alpha-Est4 Alpha-Esterase-4 in Drosophila melanogaster

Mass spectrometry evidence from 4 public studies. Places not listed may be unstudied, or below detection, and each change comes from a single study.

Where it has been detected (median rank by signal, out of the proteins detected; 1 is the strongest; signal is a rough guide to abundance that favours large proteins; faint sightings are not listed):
midgut [no. 350 of 1900 (2 studies, 320 to 370)]
prepupa [no. 980 of 6900 (1 study)]
larva [no. 2100 of 5100 (2 studies, 970 to 3300)]